Sfxn1 – Sideroflexin-1 in Mus musculus [Q99JR1] (entries 1 to 232 of 464)

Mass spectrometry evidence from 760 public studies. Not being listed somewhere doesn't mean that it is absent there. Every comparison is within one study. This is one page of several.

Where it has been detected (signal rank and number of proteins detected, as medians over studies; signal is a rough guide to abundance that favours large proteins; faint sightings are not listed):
kidney tubules — #44 of 6100 (2 studies, 25 to 62)
primary neurons — #370 of 9200 (1 study)
intestinal villus — #160 of 1000 (1 study)
IMG microglial cells — #450 of 7700 (2 studies, 320 to 580)
N9 microglia — #450 of 6300 (1 study)
intestinal crypts — #350 of 3800 (2 studies, 350 to 360)
BMA3.1A7 cells — #440 of 5500 (1 study)
kidney — #410 of 4800 (28 studies, middle half 310 to 560)
small intestine epithelium — #420 of 4200 (2 studies, 400 to 440)
hematopoietic progenitor cells — #530 of 6600 (1 study)
splenic red pulp macrophages — #540 of 6400 (1 study)
kidney cortex — #280 of 1700 (2 studies, 280 to 290)
hematopoietic stem cells — #470 of 4900 (2 studies, 340 to 610)
leukemia stem cells — #540 of 6100 (2 studies, 500 to 580)
γδT17 cells — #550 of 6100 (1 study)
suprachiasmatic nucleus — #280 of 1500 (1 study)
hepatocytes — #460 of 3900 (5 studies, 200 to 1700)
blood basophils — #450 of 3700 (1 study)
hippocampal neurons — #640 of 7300 (2 studies, 560 to 720)
frontal cortex — #490 of 4200 (3 studies, 430 to 1000)
adipose tissue — #610 of 6500 (1 study)
liver-recruited macrophages — #520 of 4600 (1 study)
intestinal epithelial cells — #660 of 7300 (1 study)
pancreatic islets — #580 of 5500 (7 studies, 220 to 800)
pancreas — #550 of 4800 (4 studies, 330 to 1300)
mixed forebrain culture — #460 of 3300 (1 study)
peritoneal macrophages — #660 of 6800 (1 study)
Ba/F3 cells — #560 of 4900 (3 studies, 540 to 640)
brown adipose tissue — #490 of 3800 (12 studies, middle half 390 to 710)
J774A.1 cells — #450 of 3200 (2 studies, 290 to 620)
cortical neurons (Mus musculus with West Nile virus) — #560 of 4800 (1 study)
cerebral microvessels — #390 of 2300 (1 study)
cortical neurons — #580 of 4900 (9 studies, middle half 370 to 710)
marginal zone B cells — #590 of 4900 (1 study)
splenic marginal zone B cells — #590 of 4900 (1 study)
Paneth cells (Mus musculus with Salmonella enterica) — #580 of 4600 (1 study)
Paneth cells — #580 of 4600 (1 study)
hypothalamus — #610 of 5000 (8 studies, middle half 520 to 730)
Th17 cells — #600 of 4600 (2 studies, 540 to 650)
gastric epithelial cells — #580 of 4400 (1 study)
gonadal adipose tissue — #710 of 6400 (1 study)
lacrimal gland — #340 of 1500 (1 study)
astrocytes — #750 of 6800 (2 studies, 720 to 770)
gonadal white adipocytes — #800 of 7600 (1 study)
ileum — #720 of 6100 (1 study)
cortical thymic epithelial cells — #500 of 2900 (1 study)
Y1 cells — #540 of 3400 (1 study)
kidney (Mus musculus with Mouse kidney parvovirus) — #430 of 2100 (1 study)
primary hepatocytes — #660 of 4900 (2 studies, 570 to 750)
CD4+ T cells — #760 of 6600 (8 studies, middle half 720 to 930)
subcutaneous white adipose tissue — #730 of 6100 (3 studies, 570 to 900)
intestinal organoids — #640 of 4600 (3 studies, 640 to 660)
EpH4 cells — #400 of 1800 (1 study)
NSC-34 cells — #760 of 6300 (1 study)
liver — #670 of 4500 (93 studies, middle half 550 to 910)
lung adenocarcinoma cells — #740 of 5500 (1 study)
CD8+ T cells — #810 of 6500 (15 studies, middle half 650 to 1100)
cecal submucosal edema — #460 of 2100 (1 study)
embryonic cerebral cortex — #790 of 6200 (2 studies, 750 to 840)
Hoxb8 progenitor cells — #700 of 4800 (1 study)
activated CD4+ T cells — #690 of 4600 (2 studies, 640 to 740)
submandibular gland — #630 of 3900 (1 study)
Hoxb8-derived neutrophils — #640 of 3900 (1 study)
spinal cord stem cell cultures — #720 of 4900 (1 study)
LM3 cells — #790 of 5800 (1 study)
C2C12 cells — #820 of 6100 (2 studies, 690 to 960)
intestinal crypt (Paneth cell-enriched) — #340 of 1000 (1 study)
reprogrammed hepatocytes — #670 of 3800 (1 study)
sublingual gland — #680 of 3900 (1 study)
blood progenitor cells — #1000 of 8300 (1 study)
preCFU-E bone marrow progenitors — #730 of 4400 (1 study)
thoracic aorta — #990 of 7900 (1 study)
thymus — #1000 of 7800 (3 studies, 790 to 1300)
natural killer cells — #780 of 4600 (2 studies, 640 to 920)
BV-2 cells — #920 of 6000 (5 studies, 520 to 990)
distal colon — #930 of 6000 (1 study)
MutuDC cells — #970 of 6400 (1 study)
dentate gyrus — #750 of 3800 (2 studies, 360 to 1100)
NCU10K cells — #730 of 3600 (1 study)
Neuro-2a cells — #880 of 5200 (4 studies, 670 to 1200)
spleen — #980 of 6300 (12 studies, middle half 840 to 1300)
cortical astrocytes — #1000 of 6500 (1 study)
preosteoclasts — #940 of 5600 (1 study)
immortalized macrophages — #740 of 3400 (2 studies, 710 to 770)
proximal colon — #980 of 5900 (1 study)
MH22a cells — #1000 of 6300 (1 study)
fetal liver HSPCs — #790 of 3800 (1 study)
thalamus — #930 of 5200 (2 studies, 570 to 1300)
peritoneal exudate cells — #890 of 4700 (1 study)
olfactory bulb — #780 of 3600 (3 studies, 330 to 820)
cytotoxic T cells — #1100 of 6600 (5 studies, 820 to 1300)
brain endothelial cells — #860 of 4300 (5 studies, 740 to 2100)
naive CD8+ T cells — #900 of 4700 (2 studies, 520 to 1300)
T-cell blasts — #850 of 4100 (1 study)
macrophages — #980 of 5500 (2 studies, 880 to 1100)
medial prefrontal cortex — #650 of 2400 (1 study)
anterior presomitic mesoderm — #1200 of 7500 (1 study)
cortical cultures — #870 of 4200 (1 study)
cortical cultures (Mus musculus with Human alphaherpesvirus 1) — #850 of 4100 (1 study)
somites — #1200 of 7500 (1 study)
AML12 cells — #860 of 4100 (3 studies, 780 to 900)
embryo — #1000 of 5700 (1 study)
cerebral cortex — #920 of 4500 (15 studies, middle half 770 to 1300)
medial forebrain bundle — #520 of 1500 (1 study)
hippocampus — #890 of 4200 (44 studies, middle half 660 to 1100)
E0771 cells — #1100 of 6000 (1 study)
activated B cells — #1200 of 7800 (2 studies, 960 to 1500)
osteoclasts — #820 of 3400 (1 study)
neural stem cells — #850 of 3700 (4 studies, 650 to 1700)
colon epithelium (Mus musculus with Citrobacter rodentium) — #1100 of 6300 (1 study)
pulmonary artery smooth muscle cells — #670 of 2200 (1 study)
small cell lung cancer cells — #1100 of 5700 (1 study)
hippocampal slice culture — #600 of 1800 (1 study)
bone marrow-derived dendritic cells (Mus musculus with Murine coronavirus) — #720 of 2600 (1 study)
lymph node fibroblastic reticular cells — #760 of 2800 (1 study)
striatum — #990 of 4700 (9 studies, middle half 800 to 1200)
subcutaneous adipose tissue — #1200 of 6200 (2 studies, 700 to 1600)
brain — #1000 of 5000 (44 studies, middle half 780 to 1300)
RAW264.7 cells — #1000 of 4900 (5 studies, 700 to 1900)
ventral mesencephalon — #570 of 1500 (1 study)
Purkinje cells — #760 of 2600 (1 study)
mIMCD-3 cells — #1100 of 5100 (2 studies, 950 to 1200)
posterior presomitic mesoderm — #1300 of 7400 (1 study)
corpus callosum — #1100 of 5100 (2 studies)
pre-B cells — #820 of 3000 (2 studies, 710 to 940)
bone marrow-derived dendritic cells — #810 of 2900 (2 studies, 590 to 1000)
preMegE bone marrow progenitors — #990 of 4200 (1 study)
AML cells — #1100 of 5600 (1 study)
brainstem — #1100 of 5000 (2 studies, 930 to 1200)
retinal progenitor cells — #1100 of 4700 (1 study)
T cells — #1100 of 5100 (4 studies, 740 to 1800)
spinal cord macrophages — #1400 of 8400 (1 study)
prefrontal cortex — #1200 of 5600 (4 studies, 980 to 1300)
jejunum — #1000 of 4500 (4 studies, 460 to 1500)
glomeruli — #1500 of 9700 (1 study)
cerebellum — #940 of 3600 (11 studies, middle half 680 to 1200)
bEnd.3 cells — #1100 of 5300 (2 studies, 910 to 1400)
cortex — #910 of 3400 (4 studies, 560 to 1000)
retina — #960 of 3800 (14 studies, middle half 820 to 1000)
tenocytes — #1200 of 6200 (1 study)
activated T cells — #760 of 2300 (1 study)
bone marrow pro/pre-B cells — #1000 of 4200 (1 study)
kidney medullary cells — #1000 of 4200 (1 study)
glomerulus — #1000 of 4200 (5 studies, 500 to 1300)
LLC cells — #1200 of 5500 (1 study)
peritoneal mast cells — #1100 of 4700 (1 study)
bone marrow inflammatory monocytes — #1300 of 6700 (1 study)
pancreatic cancer cells — #1400 of 7100 (1 study)
visceral adipose tissue — #1300 of 6300 (2 studies, 800 to 1800)
neuroblastoma tumor — #1500 of 8200 (2 studies, 1100 to 1900)
spleen B cells — #1300 of 5900 (2 studies, 1100 to 1500)
superior mesenteric artery — #820 of 2400 (1 study)
abscess interface (Mus musculus with Staphylococcus aureus) — #780 of 2200 (1 study)
aorta — #1100 of 4000 (4 studies, 750 to 1300)
neural retina — #1300 of 6200 (2 studies, 1200 to 1500)
naive CD4+ T cells — #990 of 3500 (4 studies, 750 to 1200)
calvaria — #1100 of 4600 (1 study)
ovary — #1400 of 6900 (2 studies, 1300 to 1600)
head — #1300 of 5800 (1 study)
pancreatic epithelial cells — #1200 of 5400 (1 study)
skin fibroblasts — #1300 of 5400 (1 study)
kidney glomerulus — #1600 of 8800 (1 study)
pancreatic cancer organoids — #1200 of 5100 (1 study)
granulosa cells — #970 of 3200 (1 study)
gastruloids — #1200 of 5000 (1 study)
aortic root — #850 of 2400 (1 study)
caudate putamen — #660 of 1500 (1 study)
gonadal white adipose tissue — #560 of 1000 (1 study)
cultured microglia — #1400 of 7000 (1 study)
pluripotent stem cells — #1400 of 7000 (1 study)
femur — #1400 of 6200 (1 study)
stomach — #1500 of 7700 (3 studies, 980 to 1800)
lung fibroblasts — #1500 of 7100 (1 study)
TtT/GF cells — #780 of 2000 (1 study)
immortalized bone marrow-derived macrophages — #1200 of 4300 (4 studies, 320 to 2100)
epididymal white adipose tissue — #1200 of 4800 (5 studies, 370 to 2100)
mast cells — #1400 of 6600 (1 study)
intestine — #1400 of 6000 (4 studies, 600 to 3300)
alveolar type 2 cells — #1100 of 3700 (1 study)
bone marrow — #1200 of 4400 (4 studies, 610 to 1600)
induced regulatory T cells — #1100 of 3800 (1 study)
sperm — #1200 of 4200 (3 studies, 1000 to 2700)
kidney abscess (Mus musculus with Staphylococcus aureus) — #840 of 2100 (1 study)
forearm bone — #1500 of 6400 (1 study)
bone marrow-derived macrophages — #1200 of 4300 (12 studies, middle half 1100 to 1600)
pelvis — #1400 of 6100 (1 study)
spinal cord neural stem cells — #1400 of 5400 (1 study)
3T3-L1 adipocytes — #1000 of 3000 (1 study)
Hoxb8-derived macrophages — #1300 of 5100 (2 studies, 970 to 1700)
Pfa1 cells — #1200 of 4100 (1 study)
dorsal root ganglion — #1700 of 7900 (3 studies, 1500 to 3500)
embryonic fibroblasts — #1300 of 4800 (26 studies, middle half 1100 to 2000)
colon epithelial cells — #1300 of 4700 (5 studies, 600 to 2000)
back skin — #1100 of 3600 (1 study)
paw skin — #1600 of 6900 (2 studies, 1400 to 1800)
motor cortex — #850 of 2100 (1 study)
KP-1 cells — #1100 of 3600 (1 study)
activated splenocytes — #1300 of 5000 (1 study)
B cells — #1500 of 6000 (3 studies, 660 to 2100)
blood myeloid cells — #1500 of 6000 (1 study)
fibroblasts — #1500 of 6400 (2 studies, 1400 to 1700)
prostate — #1100 of 3100 (2 studies, 1000 to 1100)
NIH-3T3 cells — #1400 of 5300 (6 studies, 1300 to 1800)
MEF cells — #1400 of 5100 (1 study)
spleen T cells — #1100 of 3300 (1 study)
large intestine — #1700 of 7300 (1 study)
circle of Willis — #1200 of 4000 (1 study)
sciatic nerve — #1600 of 6700 (4 studies, 1500 to 2200)
aortic arch — #820 of 1700 (1 study)
type II pneumocytes — #800 of 1600 (1 study)
Hoxb8-FL cells — #1000 of 2600 (1 study)
liver sinusoidal endothelial cells — #1600 of 6500 (1 study)
cecum — #1300 of 4200 (1 study)
cultured hippocampal neurons — #1300 of 4400 (1 study)
cancer-associated fibroblasts — #1500 of 5500 (1 study)
Pfa1 embryonic fibroblasts — #1100 of 2800 (1 study)
Th2 cells — #1700 of 7200 (2 studies, 1400 to 2100)
calvarial osteoblasts — #1400 of 4800 (1 study)
microglia — #1500 of 5600 (10 studies, middle half 1100 to 1900)
lineage-negative bone marrow cells — #1300 of 4000 (1 study)
cortical GFP-negative cells — #1300 of 3900 (2 studies, 1100 to 1500)
colon — #1300 of 3900 (9 studies, middle half 970 to 1500)
RIL-175 cells — #900 of 1900 (1 study)
GT1-7 cells — #1300 of 3700 (1 study)
MIN6 cells — #1600 of 5600 (2 studies, 440 to 2700)
tendon — #1200 of 3000 (2 studies, 720 to 1600)
dentate gyrus granule cell layer — #1300 of 3700 (1 study)
cortical projection neurons — #810 of 1400 (1 study)
KPK cells — #1300 of 3700 (1 study)
colon absorptive progenitor cells — #880 of 1600 (1 study)
splenic CD4+ T cells — #900 of 1700 (1 study)
forebrain — #1900 of 7600 (1 study)